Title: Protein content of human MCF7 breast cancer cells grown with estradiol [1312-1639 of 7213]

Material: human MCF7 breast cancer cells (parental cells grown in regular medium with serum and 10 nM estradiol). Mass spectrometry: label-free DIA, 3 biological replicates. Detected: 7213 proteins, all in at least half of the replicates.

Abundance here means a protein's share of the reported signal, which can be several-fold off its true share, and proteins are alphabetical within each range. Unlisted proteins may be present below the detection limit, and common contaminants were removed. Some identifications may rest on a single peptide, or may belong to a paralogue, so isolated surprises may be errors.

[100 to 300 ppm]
Symbol,Accession,Description
AARS1,P49588,"Alanine--tRNA ligase, cytoplasmic"
ABCF2,Q9UG63,ATP-binding cassette sub-family F member 2
ACAT2,Q9BWD1,"Acetyl-CoA acetyltransferase, cytosolic"
ADSL,P30566,Adenylosuccinate lyase
ADSS2,P30520,Adenylosuccinate synthetase isozyme 2
AFG3L2,Q9Y4W6,Mitochondrial inner membrane m-AAA protease component AFG3L2
ALCAM,Q13740,CD166 antigen
ALG5,Q9Y673,Dolichyl-phosphate beta-glucosyltransferase
ARL1,P40616,ADP-ribosylation factor-like protein 1
ARL8B,Q9NVJ2,ADP-ribosylation factor-like protein 8B
ARMC8,Q8IUR7,Armadillo repeat-containing protein 8
ARPP19,P56211,cAMP-regulated phosphoprotein 19
ATG3,Q9NT62,Ubiquitin-like-conjugating enzyme ATG3
ATP6V0D1,P61421,V-type proton ATPase subunit d 1
ATP6V1B2,P21281,"V-type proton ATPase subunit B, brain isoform"
ATXN10,Q9UBB4,Ataxin-10
BDH1,Q02338,"D-beta-hydroxybutyrate dehydrogenase, mitochondrial"
BRI3BP,Q8WY22,BRI3-binding protein
CA12,O43570,Carbonic anhydrase 12
CARM1,Q86X55,Histone-arginine methyltransferase CARM1
CCDC124,Q96CT7,Coiled-coil domain-containing protein 124
CDC5L,Q99459,Cell division cycle 5-like protein
CDC73,Q6P1J9,Parafibromin
CDK11B,P21127,Cyclin-dependent kinase 11B
CENPC,Q03188,Centromere protein C
CHCHD2,Q9Y6H1,Coiled-coil-helix-coiled-coil-helix domain-containing protein 2
CKS1B,P61024,Cyclin-dependent kinases regulatory subunit 1
CLINT1,Q14677,Clathrin interactor 1
CLPX,O76031,"ATP-dependent clpX-like chaperone, mitochondrial"
CMC2,Q9NRP2,COX assembly mitochondrial protein 2 homolog
COA6,Q5JTJ3,Cytochrome c oxidase assembly factor 6 homolog
COPS2,P61201,COP9 signalosome complex subunit 2
COPS3,Q9UNS2,COP9 signalosome complex subunit 3
COPS8,Q99627,COP9 signalosome complex subunit 8
CPSF3,Q9UKF6,Cleavage and polyadenylation specificity factor subunit 3
CPSF7,Q8N684,Cleavage and polyadenylation specificity factor subunit 7
CSNK2A2,P19784,Casein kinase II subunit alpha'
CTPS2,Q9NRF8,CTP synthase 2
CUX1,A0A2R8Y852,Homeobox protein cut-like
DCTPP1,Q9H773,dCTP pyrophosphatase 1
DDX19A,Q9NUU7,ATP-dependent RNA helicase DDX19A
DDX20,Q9UHI6,Probable ATP-dependent RNA helicase DDX20
DDX23,Q9BUQ8,Probable ATP-dependent RNA helicase DDX23
DDX31,F8WAJ0,RNA helicase
DDX50,Q9BQ39,ATP-dependent RNA helicase DDX50
DDX54,Q8TDD1,ATP-dependent RNA helicase DDX54
DDX56,Q9NY93,Probable ATP-dependent RNA helicase DDX56
DNAJA3,Q96EY1,"DnaJ homolog subfamily A member 3, mitochondrial"
DNMT1,P26358,DNA (cytosine-5)-methyltransferase 1
DTYMK,P23919,Thymidylate kinase
DYNC1LI2,O43237,Cytoplasmic dynein 1 light intermediate chain 2
E9PSI1,E9PSI1,Transmembrane 9 superfamily member
EIF2AK2,P19525,"Interferon-induced, double-stranded RNA-activated protein kinase"
EIF3M,Q7L2H7,Eukaryotic translation initiation factor 3 subunit M
ERO1A,Q96HE7,ERO1-like protein alpha
FAH,P16930,Fumarylacetoacetase
FAM53C,Q9NYF3,Protein FAM53C
FIP1L1,Q6UN15,Pre-mRNA 3'-end-processing factor FIP1
G3BP2,Q9UN86,Ras GTPase-activating protein-binding protein 2
GABARAPL2,P60520,Gamma-aminobutyric acid receptor-associated protein-like 2
GALE,Q14376,UDP-glucose 4-epimerase
GDI1,P31150,Rab GDP dissociation inhibitor alpha
GEMIN5,Q8TEQ6,Gem-associated protein 5
GET4,Q7L5D6,Golgi to ER traffic protein 4 homolog
GNA13,Q14344,Guanine nucleotide-binding protein subunit alpha-13
GNAI2,P04899,Guanine nucleotide-binding protein G(i) subunit alpha-2
GNPDA1,P46926,Glucosamine-6-phosphate deaminase 1
GRSF1,Q12849,G-rich sequence factor 1
GSTK1,Q9Y2Q3,Glutathione S-transferase kappa 1
GTF2F1,P35269,General transcription factor IIF subunit 1
HCCS,P53701,Holocytochrome c-type synthase
HCFC1,P51610,Host cell factor 1
HGS,O14964,Hepatocyte growth factor-regulated tyrosine kinase substrate
HINT1,P49773,Adenosine 5'-monophosphoramidase HINT1
HMGCS1,Q01581,"Hydroxymethylglutaryl-CoA synthase, cytoplasmic"
HNMT,P50135,Histamine N-methyltransferase
IAH1,Q2TAA2,Isoamyl acetate-hydrolyzing esterase 1 homolog
IER3IP1,Q9Y5U9,Immediate early response 3-interacting protein 1
IVD,P26440,"Isovaleryl-CoA dehydrogenase, mitochondrial"
JUP,P14923,Junction plakoglobin
KIF11,P52732,Kinesin-like protein KIF11
KPNA1,P52294,Importin subunit alpha-5
LIG1,P18858,DNA ligase 1
LPCAT1,Q8NF37,Lysophosphatidylcholine acyltransferase 1
LSM12,Q3MHD2,Protein LSM12
LSM6,P62312,U6 snRNA-associated Sm-like protein LSm6
LSM7,Q9UK45,U6 snRNA-associated Sm-like protein LSm7
LZTFL1,Q9NQ48,Leucine zipper transcription factor-like protein 1
M6PR,P20645,Cation-dependent mannose-6-phosphate receptor
MAD2L1,Q13257,Mitotic spindle assembly checkpoint protein MAD2A
MAIP1,Q8WWC4,"m-AAA protease-interacting protein 1, mitochondrial"
MAP2K2,P36507,Dual specificity mitogen-activated protein kinase kinase 2
MAPK3,P27361,Mitogen-activated protein kinase 3
METAP1,P53582,Methionine aminopeptidase 1
MKKS,Q9HB66,Alternative protein MKKS
MLKL,Q8NB16,Mixed lineage kinase domain-like protein
MOB1A,Q9H8S9,MOB kinase activator 1A
MOGS,Q13724,Mannosyl-oligosaccharide glucosidase
MPST,P25325,3-mercaptopyruvate sulfurtransferase
MRGBP,Q9NV56,MRG/MORF4L-binding protein
MRPL21,Q7Z2W9,Large ribosomal subunit protein bL21m
MRPL23,Q16540,Large ribosomal subunit protein uL23m
MRPL24,Q96A35,Large ribosomal subunit protein uL24m
MRPL37,Q9BZE1,Large ribosomal subunit protein mL37
MRPL41,Q8IXM3,Large ribosomal subunit protein mL41
MRPL58,Q14197,Large ribosomal subunit protein mL62
MRPL9,Q9BYD2,Large ribosomal subunit protein bL9m
MRPS16,Q9Y3D3,Small ribosomal subunit protein bS16m
MRTO4,Q9UKD2,mRNA turnover protein 4 homolog
MT2A,P02795,Metallothionein-2
MYDGF,Q969H8,Myeloid-derived growth factor
NAA50,Q9GZZ1,N-alpha-acetyltransferase 50
NDUFA10,O95299,"NADH dehydrogenase [ubiquinone] 1 alpha subcomplex subunit 10, mitochondrial"
NDUFA12,Q9UI09,NADH dehydrogenase [ubiquinone] 1 alpha subcomplex subunit 12
NDUFA13,Q9P0J0,NADH dehydrogenase [ubiquinone] 1 alpha subcomplex subunit 13
NDUFB9,Q9Y6M9,NADH dehydrogenase [ubiquinone] 1 beta subcomplex subunit 9
NDUFS5,O43920,NADH dehydrogenase [ubiquinone] iron-sulfur protein 5
NIT2,Q9NQR4,Omega-amidase NIT2
NMT1,P30419,Glycylpeptide N-tetradecanoyltransferase 1
NOP56,O00567,Nucleolar protein 56
NPLOC4,Q8TAT6,Nuclear protein localization protein 4 homolog
NSF,P46459,Vesicle-fusing ATPase
NT5DC1,Q5TFE4,5'-nucleotidase domain-containing protein 1
NUDT16L1,Q9BRJ7,Tudor-interacting repair regulator protein
NUP93,Q8N1F7,Nuclear pore complex protein Nup93
NUTF2,P61970,Nuclear transport factor 2
NXF1,Q9UBU9,Nuclear RNA export factor 1
OCLN,Q16625,Occludin
PAIP1,Q9H074,Polyadenylate-binding protein-interacting protein 1
PAK4,O96013,Serine/threonine-protein kinase PAK 4
PEPD,P12955,Xaa-Pro dipeptidase
PGM2,Q96G03,Phosphopentomutase
PIN4,Q9Y237,Peptidyl-prolyl cis-trans isomerase NIMA-interacting 4
PITRM1,Q5JRX3,"Presequence protease, mitochondrial"
PMS2P1,A4D2B8,Putative postmeiotic segregation increased 2-like protein 1
POGK,Q9P215,Pogo transposable element with KRAB domain
PPA2,Q9H2U2,"Inorganic pyrophosphatase 2, mitochondrial"
PPP2R2A,P63151,Serine/threonine-protein phosphatase 2A 55 kDa regulatory subunit B alpha isoform
PPP2R5C,Q13362,Serine/threonine-protein phosphatase 2A 56 kDa regulatory subunit gamma isoform
PPP6C,O00743,Serine/threonine-protein phosphatase 6 catalytic subunit
PPP6R3,Q5H9R7,Serine/threonine-protein phosphatase 6 regulatory subunit 3
PPT1,P50897,Palmitoyl-protein thioesterase 1
PREX1,Q8TCU6,"Phosphatidylinositol 3,4,5-trisphosphate-dependent Rac exchanger 1 protein"
PSMD3,O43242,26S proteasome non-ATPase regulatory subunit 3
PTGES2,Q9H7Z7,Prostaglandin E synthase 2
PURA,Q00577,Transcriptional activator protein Pur-alpha
RAB12,A0A3B3ITT1,Ras-related protein Rab-12
RAB13,P51153,Ras-related protein Rab-13
RAB3D,O95716,Ras-related protein Rab-3D
RAB8B,Q92930,Ras-related protein Rab-8B
RAVER1,A0A087WZ13,Ribonucleoprotein PTB-binding 1
RPA2,P15927,Replication protein A 32 kDa subunit
RPRD1B,Q9NQG5,Regulation of nuclear pre-mRNA domain-containing protein 1B
RRM1,P23921,Ribonucleoside-diphosphate reductase large subunit
RRS1,Q15050,Ribosome biogenesis regulatory protein homolog
RTN3,B7Z4M1,Reticulon
S100A10,P60903,Protein S100-A10
SAFB2,Q14151,Scaffold attachment factor B2
SAMM50,Q9Y512,Sorting and assembly machinery component 50 homolog
SART1,O43290,U4/U6.U5 tri-snRNP-associated protein 1
SCAMP1,O15126,Secretory carrier-associated membrane protein 1
SEC11A,P67812,Signal peptidase complex catalytic subunit SEC11A
SELENBP1,Q13228,Methanethiol oxidase
SGPL1,O95470,Sphingosine-1-phosphate lyase 1
SH3BGRL3,Q9H299,SH3 domain-binding glutamic acid-rich-like protein 3
SHMT1,P34896,"Serine hydroxymethyltransferase, cytosolic"
SLC26A2,P50443,Sulfate transporter
SMARCA4,A0A2R8Y4P4,Transcription activator BRG1
SMC1A,Q14683,Structural maintenance of chromosomes protein 1A
SNRPB2,P08579,U2 small nuclear ribonucleoprotein B''
SNRPF,P62306,Small nuclear ribonucleoprotein F
SNW1,Q13573,SNW domain-containing protein 1
SPTBN1,Q01082,"Spectrin beta chain, non-erythrocytic 1"
SQSTM1,Q13501,Sequestosome-1
SRC,P12931,Proto-oncogene tyrosine-protein kinase Src
STOM,P27105,Stomatin
STT3B,Q8TCJ2,Dolichyl-diphosphooligosaccharide--protein glycosyltransferase subunit STT3B
STX7,O15400,Syntaxin-7
SUCLG2,Q96I99,"Succinate--CoA ligase [GDP-forming] subunit beta, mitochondrial"
SUPT16H,Q9Y5B9,FACT complex subunit SPT16
TACO1,Q9BSH4,Translational activator of cytochrome c oxidase 1
TACSTD2,P09758,Tumor-associated calcium signal transducer 2
TBRG4,Q969Z0,FAST kinase domain-containing protein 4
TFB2M,Q9H5Q4,"Dimethyladenosine transferase 2, mitochondrial"
THOC3,Q96J01,THO complex subunit 3
TIAL1,Q01085,Nucleolysin TIAR
TKFC,Q3LXA3,Triokinase/FMN cyclase
TM9SF2,Q99805,Transmembrane 9 superfamily member 2
TMED4,Q7Z7H5,Transmembrane emp24 domain-containing protein 4
TMED7,Q9Y3B3,Transmembrane emp24 domain-containing protein 7
TMEM258,P61165,Dolichyl-diphosphooligosaccharide--protein glycosyltransferase subunit TMEM258
TOR1AIP1,Q5JTV8,Torsin-1A-interacting protein 1
TRIP6,Q15654,Thyroid receptor-interacting protein 6
TSFM,P43897,"Elongation factor Ts, mitochondrial"
TTLL5,Q6EMB2,Tubulin polyglutamylase TTLL5
TTN,Q8WZ42,Titin
TUBG1,P23258,Tubulin gamma-1 chain
U2SURP,O15042,U2 snRNP-associated SURP motif-containing protein
UBE2A,P49459,Ubiquitin-conjugating enzyme E2 A
UBE2V2,Q15819,Ubiquitin-conjugating enzyme E2 variant 2
UBFD1,O14562,Ubiquitin domain-containing protein UBFD1
UBTF,P17480,Nucleolar transcription factor 1
UFM1,P61960,Ubiquitin-fold modifier 1
UNC119,Q13432,Protein unc-119 homolog A
USO1,O60763,General vesicular transport factor p115
VPS25,Q9BRG1,Vacuolar protein-sorting-associated protein 25
WASHC4,Q2M389,WASH complex subunit 4
WBP11,Q9Y2W2,WW domain-binding protein 11
ZBTB2,Q8N680,Zinc finger and BTB domain-containing protein 2
ZC3H15,Q8WU90,Zinc finger CCCH domain-containing protein 15
ZMPSTE24,O75844,CAAX prenyl protease 1 homolog

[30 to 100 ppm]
Symbol,Protein id,Protein name
ACAD9,Q9H845,"Complex I assembly factor ACAD9, mitochondrial"
ACBD3,Q9H3P7,Golgi resident protein GCP60
ADI1,Q9BV57,Acireductone dioxygenase
AGK,Q53H12,"Acylglycerol kinase, mitochondrial"
AK3,Q9UIJ7,"GTP:AMP phosphotransferase AK3, mitochondrial"
ALDH1B1,P30837,"Aldehyde dehydrogenase X, mitochondrial"
ALDH3A2,P51648,Aldehyde dehydrogenase family 3 member A2
ANXA3,P12429,Annexin A3
ATP1B3,P54709,Sodium/potassium-transporting ATPase subunit beta-3
B4DLN1,B4DLN1,"cDNA FLJ60124, highly similar to Mitochondrial dicarboxylate carrier"
BAIAP2,Q9UQB8,BAR/IMD domain-containing adapter protein 2
BYSL,Q13895,Bystin
CANT1,Q8WVQ1,Soluble calcium-activated nucleotidase 1
CAT,P04040,Catalase
CCAR1,Q8IX12,Cell division cycle and apoptosis regulator protein 1
CCDC137,Q6PK04,Coiled-coil domain-containing protein 137
CCDC43,Q96MW1,Coiled-coil domain-containing protein 43
CEBPZ,Q03701,CCAAT/enhancer-binding protein zeta
CHORDC1,Q9UHD1,Cysteine and histidine-rich domain-containing protein 1
CNOT1,A5YKK6,CCR4-NOT transcription complex subunit 1
CRK,P46108,Adapter molecule crk
CRYZ,Q08257,Quinone oxidoreductase
CTNNB1,P35222,Catenin beta-1
CZIB,Q9NWV4,CXXC motif containing zinc binding protein
DTD1,Q8TEA8,D-aminoacyl-tRNA deacylase 1
EBNA1BP2,Q99848,Probable rRNA-processing protein EBP2
ECPAS,Q5VYK3,Proteasome adapter and scaffold protein ECM29
EDC4,Q6P2E9,Enhancer of mRNA-decapping protein 4
EIF2B3,Q9NR50,Translation initiation factor eIF2B subunit gamma
EIF2B5,Q13144,Translation initiation factor eIF2B subunit epsilon
EMC2,Q15006,ER membrane protein complex subunit 2
FAHD1,Q6P587,"Oxaloacetate tautomerase FAHD1, mitochondrial"
FAM98B,Q52LJ0,Protein FAM98B
GARS1,P41250,Glycine--tRNA ligase
GNA11,P29992,Guanine nucleotide-binding protein subunit alpha-11
GRPEL1,Q9HAV7,"GrpE protein homolog 1, mitochondrial"
HAGH,Q16775,"Hydroxyacylglutathione hydrolase, mitochondrial"
HTATIP2,Q9BUP3,Protein HTATIP2
IDH3B,O43837,"Isocitrate dehydrogenase [NAD] subunit beta, mitochondrial"
INF2,Q27J81,Inverted formin-2
KIFBP,Q96EK5,KIF-binding protein
KPNA3,O00505,Importin subunit alpha-4
LARP4B,Q92615,La-related protein 4B
LUC7L,Q9NQ29,Putative RNA-binding protein Luc7-like 1
MMAB,Q96EY8,Corrinoid adenosyltransferase MMAB
MOCS3,O95396,Adenylyltransferase and sulfurtransferase MOCS3
MRPL11,Q9Y3B7,Large ribosomal subunit protein uL11m
MRPL15,Q9P015,Large ribosomal subunit protein uL15m
MRPL38,Q96DV4,Large ribosomal subunit protein mL38
MRPL45,Q9BRJ2,Large ribosomal subunit protein mL45
MRPL46,Q9H2W6,Large ribosomal subunit protein mL46
MRPS18A,Q9NVS2,Large ribosomal subunit protein mL66
MTHFD1L,A0A087WVM4,"Monofunctional C1-tetrahydrofolate synthase, mitochondrial"
NAA10,P41227,N-alpha-acetyltransferase 10
NAGK,Q9UJ70,N-acetyl-D-glucosamine kinase
NDUFA2,O43678,NADH dehydrogenase [ubiquinone] 1 alpha subcomplex subunit 2
NEDD8,Q15843,Ubiquitin-like protein NEDD8
NHERF2,Q15599,Na(+)/H(+) exchange regulatory cofactor NHE-RF2
NOC2L,Q9Y3T9,Nucleolar complex protein 2 homolog
NOP2,P46087,28S rRNA (cytosine(4447)-C(5))-methyltransferase
NUBP2,Q9Y5Y2,Cytosolic Fe-S cluster assembly factor NUBP2
NUDCD1,Q96RS6,NudC domain-containing protein 1
NUP210,Q8TEM1,Nuclear pore membrane glycoprotein 210
OGA,O60502,Protein O-GlcNAcase
OXCT1,P55809,"Succinyl-CoA:3-ketoacid coenzyme A transferase 1, mitochondrial"
P4HA1,P13674,Prolyl 4-hydroxylase subunit alpha-1
PAWR,Q96IZ0,PRKC apoptosis WT1 regulator protein
PDCD10,Q9BUL8,Programmed cell death protein 10
PDLIM1,O00151,PDZ and LIM domain protein 1
PDXDC1,Q6P996,Pyridoxal-dependent decarboxylase domain-containing protein 1
PEF1,Q9UBV8,Peflin
PICALM,Q13492,Phosphatidylinositol-binding clathrin assembly protein
PLS3,P13797,Plastin-3
POLR2E,P19388,"DNA-directed RNA polymerases I, II, and III subunit RPABC1"
PPM1G,O15355,Protein phosphatase 1G
PPP1R12A,O14974,Protein phosphatase 1 regulatory subunit 12A
PPP3CA,Q08209,Protein phosphatase 3 catalytic subunit alpha
PPP4C,P60510,Serine/threonine-protein phosphatase 4 catalytic subunit
PRPF31,Q8WWY3,U4/U6 small nuclear ribonucleoprotein Prp31
PRPF4,O43172,U4/U6 small nuclear ribonucleoprotein Prp4
PRPF40A,O75400,Pre-mRNA-processing factor 40 homolog A
PSMG2,Q969U7,Proteasome assembly chaperone 2
PTCD3,Q96EY7,Small ribosomal subunit protein mS39
PURB,Q96QR8,Transcriptional regulator protein Pur-beta
PUS1,Q9Y606,Pseudouridylate synthase 1 homolog
PYCR3,Q53H96,Pyrroline-5-carboxylate reductase 3
RALY,Q9UKM9,RNA-binding protein Raly
RBM12,Q9NTZ6,RNA-binding protein 12
RBM17,Q96I25,Splicing factor 45
RO60,P10155,RNA-binding protein RO60
SBDS,Q9Y3A5,Ribosome maturation protein SBDS
SDHB,P21912,"Succinate dehydrogenase [ubiquinone] iron-sulfur subunit, mitochondrial"
SEC23IP,Q9Y6Y8,SEC23-interacting protein
SHTN1,A0MZ66,Shootin-1
SLC4A11,A0A2R8Y6X5,Sodium bicarbonate transporter-like protein 11
SMARCA5,O60264,SWI/SNF-related matrix-associated actin-dependent regulator of chromatin subfamily A member 5
SNRNP40,Q96DI7,U5 small nuclear ribonucleoprotein 40 kDa protein
SNX27,Q96L92,Sorting nexin-27
SOD2,P04179,"Superoxide dismutase [Mn], mitochondrial"
SPTLC1,O15269,Serine palmitoyltransferase 1
STMN3,Q9NZ72,Stathmin-3
THOC7,Q6I9Y2,THO complex subunit 7
TIMM44,O43615,Mitochondrial import inner membrane translocase subunit TIM44
TM9SF4,Q92544,Transmembrane 9 superfamily member 4
TMED2,Q15363,Transmembrane emp24 domain-containing protein 2
TMED5,Q9Y3A6,Transmembrane emp24 domain-containing protein 5
TRA2A,Q13595,Transformer-2 protein homolog alpha
TSR1,Q2NL82,Pre-rRNA-processing protein TSR1 homolog
UBA6,A0AVT1,Ubiquitin-like modifier-activating enzyme 6
UBL5,Q9BZL1,Ubiquitin-like protein 5
UBQLN4,Q9NRR5,Ubiquilin-4
USP39,Q53GS9,Ubiquitin carboxyl-terminal hydrolase 39
VAV2,P52735,Guanine nucleotide exchange factor VAV2
WDR5,P61964,WD repeat-containing protein 5
WWC3,Q9ULE0,Protein WWC3
XPO5,Q9HAV4,Exportin-5
YKT6,O15498,Synaptobrevin homolog YKT6